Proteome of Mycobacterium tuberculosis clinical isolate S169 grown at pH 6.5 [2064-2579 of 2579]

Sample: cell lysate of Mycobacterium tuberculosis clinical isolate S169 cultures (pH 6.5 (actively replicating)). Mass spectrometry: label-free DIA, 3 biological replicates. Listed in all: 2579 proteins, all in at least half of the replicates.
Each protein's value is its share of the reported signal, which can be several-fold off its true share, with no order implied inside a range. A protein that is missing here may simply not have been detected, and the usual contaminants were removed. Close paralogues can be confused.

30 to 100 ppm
- adh – Probable alcohol dehydrogenase adh
- ahpD – Alkyl hydroperoxide reductase AhpD
- amiD – Putative amidase AmiD
- ansP1 – L-asparagine permease 1
- aofH – Putative flavin-containing monoamine oxidase AofH
- arsC – Probable arsenic-transport integral membrane protein ArsC
- bioD – Dethiobiotin synthetase BioD
- blaI – Transcriptional regulator BlaI
- bsaP – Biotin synthase auxiliary protein
- cadI – Cadmium-induced protein CadI
- cdd – Cytidine deaminase
- cdsA – Phosphatidate cytidylyltransferase
- chsH1 – 3-oxo-4,17-pregnadiene-20-carboxyl-CoA hydratase beta subunit
- cobK – Precorrin-6A reductase
- crtB – Phytoene synthase
- csm4 – CRISPR system Cms protein Csm4
- ctpB – Cation-transporting P-type ATPase B
- ctpE – Calcium-transporting ATPase CtpE
- dacB2 – D-alanyl-D-alanine carboxypeptidase DacB2
- dcd – dCTP deaminase, dUMP-forming
- deaD – ATP-dependent RNA helicase DeaD
- dinG – ATP-dependent helicase DinG
- drrC – Probable doxorubicin resistance ABC transporter permease protein DrrC
- eccB2 – ESX-2 secretion system ATPase EccB2
- eccC2 – ESX conserved component EccC2. ESX-2 type VII secretion system protein. Possible membrane protein
- echA12 – Probable enoyl-CoA hydratase EchA12
- echA20 – (7aS)-7a-methyl-1,5-dioxo-2,3,5,6,7,7a-hexahydro-1H-indene-carboxyl-CoA hydrolase
- efp – Elongation factor P
- ephA – Epoxide hydrolase A
- ephE – Possible epoxide hydrolase EphE (Epoxide hydratase) (Arene-oxide hydratase)
- ethR – HTH-type transcriptional regulator EthR
- fabD2 – Possible malonyl CoA-acyl carrier protein transacylase FabD2 (MCT)
- fadD8 – Medium/long-chain-fatty-acid--CoA ligase FadD8
- fadE34 – Acyl-CoA dehydrogenase FadE34
- fdxB – Possible electron transfer protein FdxB
- folP2 – Inactive dihydropteroate synthase 2
- fprB – Probable ferredoxin/ferredoxin--NADP reductase
- fucA – Possible L-fuculose phosphate aldolase FucA (L-fuculose-1-phosphate aldolase)
- helY – Probable helicase HelY
- hflX – GTPase HflX
- higA2 – Putative antitoxin HigA2
- higB1 – Probable endoribonuclease HigB1
- ipdE1 – Acyl-CoA dehydrogenase IpdE1
- ipdE2 – Acyl-CoA dehydrogenase IpdE2
- kstD – 3-oxosteroid 1-dehydrogenase
- lipB – Octanoyltransferase
- lppK – Putative lipoprotein LppK
- lpqK – Possible conserved lipoprotein LpqK
- malQ – 4-alpha-glucanotransferase
- mazE4 – Probable antitoxin MazE4
- mazE5 – Antitoxin MazE5
- mbcT – NAD(+) phosphorylase MbcT
- mbtF – Peptide synthetase MbtF (Peptide synthase)
- mbtI – Salicylate synthase
- mbtJ – Acetyl hydrolase MbtJ
- mce2R – HTH-type transcriptional regulator Mce2R
- mez – Putative malate oxidoreductase [NAD]
- mmpL10 – Acyltrehalose exporter MmpL10
- mmpL5 – Siderophore exporter MmpL5
- mmpR5 – HTH-type transcriptional regulator MmpR5
- mnmA – tRNA-specific 2-thiouridylase MnmA
- nadR – Possible transcriptional regulatory protein NadR (Probably AsnC-family)
- nrdI – Protein NrdI
- octT – Diglucosylglycerate octanoyltransferase
- oxcA – Probable oxalyl-CoA decarboxylase OxcA
- pabB – Probable para-aminobenzoate synthase component I PABD
- panB – 3-methyl-2-oxobutanoate hydroxymethyltransferase
- PE31 – PE family protein PE31
- pks1 – Putative inactive phenolphthiocerol synthesis polyketide synthase type I Pks1
- plcC – Phospholipase C C
- PPE52 – PPE family protein PPE52
- purU – Formyltetrahydrofolate deformylase
- recB – RecBCD enzyme subunit RecB
- recD – RecBCD enzyme subunit RecD
- relE – Toxin RelE
- rpmA – Large ribosomal subunit protein bL27
- rpsL – Small ribosomal subunit protein uS12
- rsmE – Ribosomal RNA small subunit methyltransferase E
- rsmG – Ribosomal RNA small subunit methyltransferase G
- Rv0029 – Transmembrane protein
- Rv0047c – Conserved protein
- Rv0051 – Probable conserved transmembrane protein
- Rv0121c – Conserved protein
- Rv0138 – SnoaL-like domain-containing protein
- Rv0145 – Putative S-adenosyl-L-methionine-dependent methyltransferase Rv0145
- Rv0191 – Chloramphenicol efflux pump Rv0191
- Rv0245 – Possible oxidoreductase
- Rv0258c – Tetracyclin repressor-like C-terminal domain-containing protein
- Rv0274 – Conserved protein
- Rv0293c – Conserved protein
- Rv0381c – Lipoprotein
- Rv0481c – Uncharacterized protein Rv0481c
- Rv0498 – Uncharacterized protein Rv0498
- Rv0517 – Possible membrane acyltransferase
- Rv0567 – Probable methyltransferase/methylase
- Rv0574c – Probable polyglutamine synthesis accessory protein Rv0574c
- Rv0653c – Possible transcriptional regulatory protein (Probably TetR-family)
- Rv0767c – Uncharacterized HTH-type transcriptional regulator Rv0767c
- Rv0774c – Acyl-CoA:diacylglycerol acyltransferase
- Rv0775 – HTH tetR-type domain-containing protein
- Rv0792c – HTH-type transcriptional regulator Rv0792c
- Rv0959 – Uncharacterized protein Rv0959
- Rv1004c – Probable membrane protein
- Rv1062 – PNPLA domain-containing protein
- Rv1154c – DUF1697 domain-containing protein
- Rv1167c – Probable transcriptional regulatory protein
- Rv1188 – proline dehydrogenase
- Rv1190 – AB hydrolase-1 domain-containing protein
- Rv1204c – AAA+ ATPase domain-containing protein
- Rv1227c – Probable transmembrane protein
- Rv1255c – Uncharacterized HTH-type transcriptional regulator Rv1255c
- Rv1272c – Fatty acid ABC transporter ATP-binding/permease protein
- Rv1278 – Uncharacterized protein Rv1278
- Rv1322 – Uncharacterized protein Rv1322
- Rv1425 – Putative diacyglycerol O-acyltransferase Rv1425
- Rv1431 – Conserved membrane protein
- Rv1473 – Probable macrolide-transport ATP-binding protein ABC transporter
- Rv1524 – Uncharacterized glycosyltransferase Rv1524
- Rv1742 – Uncharacterized protein
- Rv1766 – Conserved protein
- Rv1864c – Conserved protein
- Rv1890c – Lipid/polyisoprenoid-binding YceI-like domain-containing protein
- Rv1910c – UPF0098 protein Rv1910c
- Rv1922 – Probable conserved lipoprotein
- Rv1929c – TIGR03085 family protein
- Rv2006 – Uncharacterized glycosyl hydrolase Rv2006
- Rv2011c – Uncharacterized protein Rv2011c
- Rv2041c – Probable sugar-binding lipoprotein
- Rv2052c – Conserved protein
- Rv2119 – PD-(D/E)XK endonuclease-like domain-containing protein
- Rv2264c – Conserved hypothetical proline rich protein
- Rv2286c – Uncharacterized protein Rv2286c
- Rv2303c – Probable antibiotic-resistance protein
- Rv2423 – Methyltransferase domain-containing protein
- Rv2425c – VWA domain-containing protein
- Rv2508c – Probable conserved integral membrane leucine and alanine rich protein
- Rv2522c – Peptidase M20 dimerisation domain-containing protein
- Rv2670c – Cell division protein ZapE
- Rv2728c – Conserved alanine rich protein
- Rv2771c – Flavodoxin
- Rv2778c – Conserved protein
- Rv2827c – AbiEi antitoxin C-terminal domain-containing protein
- Rv2828c – DUF1802 family protein
- Rv2862c – DUF1707 domain-containing protein
- Rv2867c – GCN5-related N-acetyltransferase
- Rv2884 – Probable transcriptional regulatory protein
- Rv2893 – Possible oxidoreductase
- Rv2913c – Uncharacterized protein Rv2913c
- Rv2923c – Uncharacterized protein Rv2923c
- Rv2956 – Conserved protein
- Rv2966c – RNA/DNA methyltransferase Rv2966c
- Rv3030 – Probable S-adenosylmethionine-dependent methyltransferase Rv3030
- Rv3071 – DUF190 domain-containing protein
- Rv3254 – Protein Rv3254
- Rv3267 – Conserved protein (CPSA-related protein)
- Rv3278c – Probable conserved transmembrane protein
- Rv3282 – Nucleoside triphosphate pyrophosphatase
- Rv3672c – Nudix hydrolase domain-containing protein
- Rv3730c – DNA ligase D polymerase domain-containing protein
- Rv3829c – Pyridine nucleotide-disulfide oxidoreductase domain-containing protein 2
- scoB – Probable succinyl-CoA:3-ketoacid coenzyme A transferase subunit B
- sdhD – Probable succinate dehydrogenase (Hydrophobic membrane anchor subunit) SdhD (Succinic dehydrogenase) (Fumarate reductase) (Fumarate dehydrogenase) (Fumaric hydrogenase)
- secE – Protein translocase subunit SecE
- sigB – RNA polymerase sigma factor SigB
- subI – Probable sulfate-binding lipoprotein SubI
- suhB – Inositol-1-monophosphatase SuhB
- tagA – Probable DNA-3-methyladenine glycosylase I TagA (Tag I) (3-methyladenine-DNA glycosylase I, constitutive) (DNA-3-methyladenine glycosidase I)
- thiD – Hydroxymethylpyrimidine/phosphomethylpyrimidine kinase
- udgB – Type-5 uracil-DNA glycosylase
- uvrB – UvrABC system protein B
- vapB12 – Putative antitoxin VapB12
- vapB47 – Antitoxin VapB47
- vapC26 – Ribonuclease VapC26
- vapC46 – Ribonuclease VapC46
- vapC47 – Ribonuclease VapC47
- vapC5 – Ribonuclease VapC5
- vapC51 – Ribonuclease VapC51
- xylB – Possible D-xylulose kinase XylB (Xylulokinase) (Xylulose kinase)

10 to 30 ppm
- aftD – Alpha-(1->3)-arabinofuranosyltransferase
- alkA – Probable bifunctional transcriptional activator/DNA repair enzyme AlkA
- alkX – HTH-type transcriptional regulator AlkX
- aroK – Shikimate kinase
- bisC – Probable biotin sulfoxide reductase BisC (BDS reductase) (BSO reductase)
- bpoB – Possible peroxidase BpoB (Non-haem peroxidase)
- chsH2 – 3-oxo-4,17-pregnadiene-20-carboxyl-CoA hydratase alpha subunit
- clpS – ATP-dependent Clp protease adapter protein ClpS
- cobO – Probable cob(I)alamin adenosyltransferase CobO (Corrinoid adenosyltransferase) (Corrinoid adotransferase activity)
- cpfC – Coproporphyrin III ferrochelatase
- ctpH – Probable cation-transporting ATPase I
- cyp123 – Putative cytochrome P450 123
- cyp124 – Methyl-branched lipid omega-hydroxylase
- cyp51 – Sterol 14alpha-demethylase
- cysT – Sulfate transport system permease protein CysT
- dnaB – Replicative DNA helicase DnaB
- dppA – Probable periplasmic dipeptide-binding lipoprotein DppA
- dppD – Probable dipeptide-transport ATP-binding protein ABC transporter DppD
- dus – Probable tRNA-dihydrouridine synthase
- eccE2 – ESX-2 secretion system protein EccE2
- egtA – Glutamate--cysteine ligase EgtA
- epiB – Possible dTDP-glucose 4,6-dehydratase
- fadD10 – Medium/long-chain-fatty-acid--[acyl-carrier-protein] ligase FadD10
- fadD3 – 3-[(3aS,4S,7aS)-7a-methyl-1,5-dioxo-octahydro-1H-inden-4-yl]propanoyl:CoA ligase
- fadD34 – Probable fatty-acid-CoA ligase FadD34 (Fatty-acid-CoA synthetase) (Fatty-acid-CoA synthase)
- fadD35 – Long-chain-fatty-acid--CoA ligase FadD13
- fadE28 – Acyl-CoA dehydrogenase FadE28
- fadE29 – Acyl-CoA dehydrogenase FadE29
- fdxA – Ferredoxin
- fluC1 – Fluoride-specific ion channel FluC 1
- folB – Dihydroneopterin aldolase
- frdA – Fumarate reductase flavoprotein subunit
- gca – Possible GDP-mannose 4,6-dehydratase Gca (GDP-D-mannose dehydratase)
- glgM – Alpha-maltose-1-phosphate synthase
- glnD – Bifunctional uridylyltransferase/uridylyl-removing enzyme
- hsdS – Possible type I restriction/modification system specificity determinant HsdS (S protein)
- hspR – Probable heat shock protein transcriptional repressor HspR (MerR family)
- hycD – Possible formate hydrogenlyase HycD (FHL)
- hycE – Possible formate hydrogenase HycE (FHL)
- ipdB – Cholesterol ring-cleaving hydrolase IpdB subunit
- ipdC – (3aS,4S,5R,7aS)-5-hydroxy-7a-methyl-1-oxo-octahydro-1H-indene-4-carboxyl-CoA dehydrogenase
- ispF – 2-C-methyl-D-erythritol 2,4-cyclodiphosphate synthase
- iunH – Probable nucleoside hydrolase IunH (Purine nucleosidase)
- kdpB – Potassium-transporting ATPase ATP-binding subunit
- kdpD – Sensor protein KdpD
- kdpE – Transcriptional regulatory protein KdpE
- kefB – Probable conserved integral membrane transport protein
- kgtP – Alpha-ketoglutarate permease
- kmtR – HTH-type transcriptional regulator KmtR
- lat – L-lysine-epsilon aminotransferase
- lipA – Lipoyl synthase
- lipL – Esterase/beta-lactamase LipL
- lppP – Putative lipoprotein LppP
- lpqA – Probable lipoprotein LpqA
- lpqC – Possible esterase lipoprotein LpqC
- lpqF – Probable conserved lipoprotein LpqF
- lpqP – Possible conserved lipoprotein LpqP
- lprQ – L,D-transpeptidase 5
- ltp2 – 17-hydroxy-3-oxo-4-pregnene-20-carboxyl-CoA lyase
- lysG – HTH-type transcriptional regulator LysG
- LysX2 – MprF-like domain protein Rv1619
- mazE6 – Antitoxin MazE6
- mazF9 – Endoribonuclease MazF9
- mbtC – Polyketide synthetase MbtC (Polyketide synthase)
- mbtG – L-lysine N6-monooxygenase MbtG
- mbtK – Lysine N-acyltransferase MbtK
- metXA – Homoserine O-acetyltransferase
- mgtE – Magnesium transporter MgtE
- mku – Non-homologous end joining protein Ku
- mmpL8 – Sulfolipid-1 exporter MmpL8
- mmpS2 – Probable transport accessory protein MmpS2
- moaA2 – GTP 3',8-cyclase 2
- moeB2 – Probable adenylyltransferase/sulfurtransferase MoeZ
- moeX – Possible molybdopterin biosynthesis protein MoeX
- mshA – D-inositol 3-phosphate glycosyltransferase
- mtnP – S-methyl-5'-thioadenosine phosphorylase
- murT – Lipid II isoglutaminyl synthase (glutamine-hydrolyzing) subunit MurT
- mutT3 – Putative 8-oxo-dGTP diphosphatase 3
- mymT – Metallothionein
- nadD – Probable nicotinate-nucleotide adenylyltransferase
- nei1 – Endonuclease 8 1
- nei2 – Endonuclease 8 2
- parE2 – Toxin ParE2
- patA – Phosphatidylinositol mannoside acyltransferase
- PE12 – PE family protein PE12
- PE15 – PE family immunomodulator PE15
- pimA – Phosphatidyl-myo-inositol mannosyltransferase
- pimE – Polyprenol-phosphate-mannose-dependent alpha-(1-2)-phosphatidylinositol pentamannoside mannosyltransferase
- pip – Proline iminopeptidase
- pknL – Serine/threonine-protein kinase PknL
- pks6 – Probable membrane bound polyketide synthase Pks6
- plsB1 – Putative acyltransferase plsB1
- pncB2 – Nicotinate phosphoribosyltransferase pncB2
- ppdK – Probable pyruvate, phosphate dikinase PpdK
- PPE26 – PPE family protein PPE26
- PPE51 – Transporter PPE51
- pth – Peptidyl-tRNA hydrolase
- ptkA – Tyrosine-protein kinase PtkA
- ptpA – Low molecular weight protein-tyrosine phosphatase A
- purF – Amidophosphoribosyltransferase
- rmlD – dTDP-4-dehydrorhamnose reductase
- rnhB – Ribonuclease HII
- rocA – L-glutamate gamma-semialdehyde dehydrogenase
- rsbW – Anti-sigma-F factor RsbW
- rsdA – Anti-sigma-D factor RsdA
- ruvB – Holliday junction branch migration complex subunit RuvB
- Rv0063 – Possible oxidoreductase
- Rv0080 – Uncharacterized protein Rv0080
- Rv0081 – Uncharacterized HTH-type transcriptional regulator Rv0081
- Rv0104 – Uncharacterized protein Rv0104
- Rv0205 – Putative transport protein Rv0205
- Rv0226c – Probable conserved transmembrane protein
- Rv0269c – DNA ligase D polymerase domain-containing protein
- Rv0330c – HTH tetR-type domain-containing protein
- Rv0376c – XshC-Cox1 family protein
- Rv0377 – Uncharacterized HTH-type transcriptional regulator Rv0377
- Rv0421c – KANL3/Tex30 alpha/beta hydrolase-like domain-containing protein
- Rv0494 – Uncharacterized HTH-type transcriptional regulator Rv0494
- Rv0495c – Probable redox regulatory protein Rv0495c
- Rv0499 – Uncharacterized protein Rv0499
- Rv0508 – Uncharacterized protein Rv0508
- Rv0518 – GDSL lipase Rv0518
- Rv0540 – Glycosyltransferase involved in cell wall biogenesis
- Rv0572c – Uncharacterized protein Rv0572c
- Rv0585c – Probable conserved integral membrane protein
- Rv0610c – Uncharacterized protein
- Rv0625c – TVP38/TMEM64 family membrane protein Rv0625c
- Rv0628c – Uncharacterized protein Rv0628c
- Rv0648 – Alpha-mannosidase
- Rv0697 – Probable dehydrogenase
- Rv0726c – Putative S-adenosyl-L-methionine-dependent methyltransferase Rv0726c
- Rv0756c – Uncharacterized protein
- Rv0762c – Nuclear transport factor 2 family protein
- Rv0770 – Uncharacterized oxidoreductase Rv0770
- Rv0787 – Metallo-beta-lactamase superfamily protein,putative
- Rv0790c – Transglutaminase-like domain-containing protein
- Rv0804 – CAAX prenyl protease 2/Lysostaphin resistance protein A-like domain-containing protein
- Rv0822c – Conserved protein
- Rv0863 – Uncharacterized protein
- Rv0883c – Uncharacterized protein Rv0883c
- Rv0885 – Uncharacterized protein Rv0885
- Rv0887c – Uncharacterized protein Rv0887c
- Rv0890c – Putative HTH-type transcriptional regulator Rv0890c
- Rv0893c – Putative S-adenosyl-L-methionine-dependent methyltransferase Rv0893c
- Rv0909 – Antitoxin Rv0909
- Rv0921 – Possible resolvase
- Rv0986 – Uncharacterized ABC transporter ATP-binding protein Rv0986
- Rv1044 – AbiEi antitoxin N-terminal domain-containing protein
- Rv1048c – Uncharacterized protein
- Rv1138c – Possible oxidoreductase
- Rv1226c – Probable transmembrane protein
- Rv1277 – Nuclease SbcCD subunit D
- Rv1303 – Uncharacterized protein Rv1303
- Rv1318c – Uncharacterized protein Rv1318c
- Rv1366A – Conserved protein
- Rv1371 – Probable conserved membrane protein
- Rv1373 – Glycolipid sulfotransferase Rv1373
- Rv1417 – Uncharacterized protein Rv1417
- Rv1474c – HTH-type transcriptional repressor Rv1474c
- Rv1498A – Conserved protein
- Rv1509 – Uncharacterized protein Rv1509
- Rv1515c – Methyltransferase type 11 domain-containing protein
- Rv1520 – Uncharacterized protein Rv1520
- Rv1526c – Uncharacterized protein Rv1526c
- Rv1534 – Probable transcriptional regulator
- Rv1535 – Uncharacterized protein
- Rv1565c – Conserved hypothetical membrane protein
- Rv1672c – Probable conserved integral membrane transport protein
- Rv1678 – Probable integral membrane protein
- Rv1691 – Tetratrico peptide repeat group 5 domain-containing protein
- Rv1700 – ADP-ribose pyrophosphatase
- Rv1724c – Uncharacterized protein
- Rv1725c – HTH hxlR-type domain-containing protein
- Rv1727 – Mycothiol-dependent maleylpyruvate isomerase metal-binding domain-containing protein
- Rv1729c – Putative S-adenosyl-L-methionine-dependent methyltransferase Rv1729c
- Rv1754c – Conserved protein
- Rv1767 – Conserved protein
- Rv1776c – Possible transcriptional regulatory protein
- Rv1779c – Possible integral membrane protein
- Rv1817 – Possible flavoprotein
- Rv1835c – Putative serine esterase Rv1835c
- Rv1879 – Amidohydrolase-related domain-containing protein
- Rv1936 – Possible monooxygenase
- Rv1944c – Conserved protein
- Rv1954A – Uncharacterized protein Rv1954A
- Rv1976c – RNA-binding protein
- Rv2036 – Mycothiol-dependent maleylpyruvate isomerase metal-binding domain-containing protein
- Rv2170 – GCN5-like protein acetyltransferase Rv2170
- Rv2190c – Probable endopeptidase Rv2190c
- Rv2205c – Uncharacterized protein Rv2205c
- Rv2231c – Histidinol-phosphate aminotransferase Rv2231c
- Rv2250A – Protein Rv2250A
- Rv2256c – DUF3145 domain-containing protein
- Rv2287 – Uncharacterized Na(+)/H(+) exchanger Rv2287
- Rv2307c – Uncharacterized protein Rv2307c
- Rv2319c – Universal stress protein Rv2319c
- Rv2370c – Transcriptional activator protein
- Rv2435c – Probable cyclase (Adenylyl-or guanylyl-)(Adenylate-or guanylate-)
- Rv2456c – Uncharacterized MFS-type transporter Rv2456c
- Rv2506 – Probable transcriptional regulatory protein (Probably TetR-family)
- Rv2513 – Uncharacterized protein
- Rv2515c – HTH cro/C1-type domain-containing protein
- Rv2558 – Uncharacterized protein Rv2558
- Rv2559c – Uncharacterized AAA domain-containing protein Rv2559c
- Rv2570 – Uncharacterized protein Rv2570
- Rv2573 – 2-dehydropantoate 2-reductase
- Rv2638 – Putative anti-anti-sigma factor Rv2638
- Rv2659c – Putative prophage phiRv2 integrase
- Rv2667 – Uncharacterized protein Rv2667
- Rv2684 – Uncharacterized transporter Rv2684
- Rv2704 – Conserved protein
- Rv2735c – Three-Cys-motif partner protein TcmP
- Rv2800 – Possible hydrolase
- Rv2802c – Hypothetical arginine and alanine rich protein
- Rv2826c – Nucleotidyl transferase AbiEii/AbiGii toxin family protein
- Rv2854 – Serine aminopeptidase S33 domain-containing protein
- Rv2912c – Uncharacterized HTH-type transcriptional regulator Rv2912c
- Rv2957 – PGL/p-HBAD biosynthesis glycosyltransferase Rv2957
- Rv2958c – PGL/p-HBAD biosynthesis glycosyltransferase Rv2958c
- Rv2991 – Conserved protein
- Rv2997 – Possible alanine rich dehydrogenase
- Rv3081 – Uncharacterized protein
- Rv3096 – 1,4-beta-xylanase
- Rv3136A – Conserved protein
- Rv3163c – Possible conserved secreted protein
- Rv3167c – Probable transcriptional regulatory protein (Probably TetR-family)
- Rv3174 – Probable short-chain dehydrogenase/reductase
- Rv3190c – Restriction endonuclease
- Rv3268 – TIGR03089 family protein
- Rv3271c – Probable conserved integral membrane protein
- Rv3359 – Possible oxidoreductase
- Rv3377c – Type B diterpene cyclase
- Rv3378c – Tuberculosinyl adenosine transferase
- Rv3405c – HTH-type transcriptional repressor Rv3405c
- Rv3412 – Uncharacterized protein Rv3412
- Rv3415c – Uncharacterized protein
- Rv3524 – Probable conserved membrane protein
- Rv3527 – Uncharacterized protein
- Rv3572 – Secreted protein
- Rv3594 – N-acetylmuramoyl-L-alanine amidase domain-containing protein
- Rv3605c – Probable conserved secreted protein
- Rv3626c – Hydrolase
- Rv3698 – Conserved protein
- Rv3717 – N-acetylmuramoyl-L-alanine amidase Rv3717
- Rv3729 – Possible transferase
- Rv3733c – Nudix hydrolase domain-containing protein
- Rv3736 – Transcriptional regulatory protein (Probably AraC/XylS-family)
- Rv3787c – Putative S-adenosyl-L-methionine-dependent methyltransferase Rv3787c
- Rv3832c – Conserved protein
- Rv3836 – Uncharacterized protein
- Rv3902c – Immunity factor for TNT
- sapM – Phosphatidylinositol-3-phosphatase
- scpA – Segregation and condensation protein A
- serA2 – Possible D-3-phosphoglycerate dehydrogenase SerA2 (Phosphoglycerate dehydrogenase) (PGDH)
- sigL – ECF RNA polymerase sigma factor SigL
- tatD – Uncharacterized metal-dependent hydrolase TatD
- tcrY – Probable sensor histidine kinase TcrY
- tilS – tRNA(Ile)-lysidine synthase
- tlyA – 16S/23S rRNA (cytidine-2'-O)-methyltransferase TlyA
- trcR – Transcriptional regulatory protein TrcR
- treY – Putative maltooligosyl trehalose synthase
- uvrC – UvrABC system protein C
- vapB30 – Antitoxin VapB30
- vapB35 – Antitoxin VapB35
- vapC17 – Ribonuclease VapC17
- vapC24 – Ribonuclease VapC24
- vapC30 – Ribonuclease VapC30
- vapC37 – Ribonuclease VapC37
- vapC43 – Ribonuclease VapC43
- vapC44 – Ribonuclease VapC44
- virS – HTH-type transcriptional regulator VirS
- xerC – Tyrosine recombinase XerC
- xseB – Exodeoxyribonuclease 7 small subunit

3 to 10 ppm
- acrA1 – Possible multi-functional enzyme with acyl-CoA-reductase activity AcrA1
- bioA – Adenosylmethionine-8-amino-7-oxononanoate aminotransferase
- cmr – HTH-type transcriptional regulator Cmr
- cobU – Adenosylcobinamide kinase
- cydC – Probable 'component linked with the assembly of cytochrome' transport transmembrane ATP-binding protein ABC transporter CydC
- cydD – Probable 'component linked with the assembly of cytochrome' transport transmembrane ATP-binding protein ABC transporter CydD
- desA3 – NADPH-dependent stearoyl-CoA 9-desaturase
- fadE3 – Probable acyl-CoA dehydrogenase FadE3
- fpg1 – Formamidopyrimidine-DNA glycosylase 1
- hemW – Heme chaperone HemW
- lprO – Possible lipoprotein LprO
- mbtA – Salicyl-AMP ligase / salicyl-S-ArCP synthetase
- mmpL2 – Probable transport protein MmpL2
- modA – Molybdate-binding protein ModA
- mtc28 – Proline-rich 28 kDa antigen
- nucS – Endonuclease NucS
- PE23 – Uncharacterized PE family protein PE23
- PE3 – PE family protein PE3
- PE_PGRS39 – PE-PGRS family protein PE_PGRS39
- PE_PGRS5 – PE-PGRS family protein PE_PGRS5
- prpC – 2-methylcitrate synthase
- pssA – CDP-diacylglycerol--serine O-phosphatidyltransferase
- ramB – HTH-type transcriptional regulator RamB
- Rv0078B – Conserved protein
- Rv0197 – Possible oxidoreductase
- Rv0225 – Possible conserved protein
- Rv0366c – UDP-N-acetylglucosamine kinase
- Rv0680c – Probable conserved transmembrane protein
- Rv0744c – Possible transcriptional regulatory protein
- Rv0837c – Uncharacterized protein
- Rv0881 – Uncharacterized tRNA/rRNA methyltransferase Rv0881
- Rv1083 – Transmembrane protein
- Rv1147 – Conserved protein
- Rv1156 – Conserved protein
- Rv1186c – Conserved protein
- Rv1231c – Probable membrane protein
- Rv1273c – Uncharacterized ABC transporter ATP-binding protein Rv1273c
- Rv1432 – Probable dehydrogenase
- Rv1514c – Uncharacterized glycosyltransferase Rv1514c
- Rv1579c – Probable PhiRv1 phage protein
- Rv1592c – Probable inactive lipase Rv1592c
- Rv2017 – Transcriptional regulatory protein
- Rv2180c – Probable conserved integral membrane protein
- Rv2434c – Probable conserved transmembrane protein
- Rv2650c – Possible PhiRv2 prophage protein
- Rv2705c – Glutathione S-transferase domain-containing protein
- Rv2776c – Probable oxidoreductase
- Rv2808 – Uncharacterized protein
- Rv2864c – Possible penicillin-binding lipoprotein
- Rv3055 – Possible transcriptional regulatory protein (Probably TetR-family)
- Rv3398c – (2E,6E)-farnesyl diphosphate synthase
- Rv3549c – Probable short-chain type dehydrogenase/reductase
- Rv3649 – Probable helicase
- Rv3677c – Possible hydrolase
- Rv3830c – Transcriptional regulatory protein (Probably TetR-family)
- sigI – Probable ECF RNA polymerase sigma factor SigI
- tcrA – Transcriptional regulatory protein TcrA
- trcS – Sensor histidine kinase TrcS
- vapC28 – Ribonuclease VapC28
- vapC3 – Ribonuclease VapC3

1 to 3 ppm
- ldtA – L,D-transpeptidase 1
- PPE22 – Uncharacterized PPE family protein PPE22
- Rv1230c – Possible membrane protein
- Rv2843 – Probable conserved transmembrane alanine rich protein

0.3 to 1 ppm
- Rv3221c – Biotinylated protein TB7.3